BT_1356 – Putative capsule polysaccharide export protein, Bacteroides thetaiotaomicron

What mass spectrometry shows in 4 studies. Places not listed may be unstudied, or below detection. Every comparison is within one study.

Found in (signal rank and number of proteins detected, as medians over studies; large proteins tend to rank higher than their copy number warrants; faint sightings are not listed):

cultured cells  no. 500 of 2000 (3 studies, 360 to 660)
cultured cells (Bacteroides thetaiotaomicron with Agathobacter rectalis)  no. 740 of 2000 (1 study)

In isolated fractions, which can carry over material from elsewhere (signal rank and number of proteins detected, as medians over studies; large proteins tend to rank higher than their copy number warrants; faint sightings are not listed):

cultured cells, membranes  no. 190 of 3200 (1 study)

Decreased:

rokA (glucokinase) deletion vs wild type [whole cells of Bacteroides thetaiotaomicron VPI-5482]: 1.6× (n=5)
rokA deletion in ppGpp0 background vs ppGpp0 alone [whole cells of Bacteroides thetaiotaomicron VPI-5482]: 1.7× (n=6)